== Probable acyl-CoA ligase FadD31 (acyl-CoA synthetase) (acyl-CoA synthase) (fadD31), Mycobacterium tuberculosis [I6Y7V6] ==

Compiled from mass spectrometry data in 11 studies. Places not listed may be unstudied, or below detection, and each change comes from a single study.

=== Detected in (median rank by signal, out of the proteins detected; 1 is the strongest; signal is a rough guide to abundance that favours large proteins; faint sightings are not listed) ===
• cultured cells — #69 of 2100 (10 studies, middle half 57 to 90)

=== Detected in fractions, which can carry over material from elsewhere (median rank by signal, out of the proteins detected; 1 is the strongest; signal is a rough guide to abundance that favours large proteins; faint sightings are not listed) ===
• cultured cells, culture medium — #140 of 780 (1 study)

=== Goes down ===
• acid stress pH 4.5 vs pH 6.5 [culture filtrate of Mycobacterium tuberculosis clinical isolate S169 cultures]: 3.9x (n=3)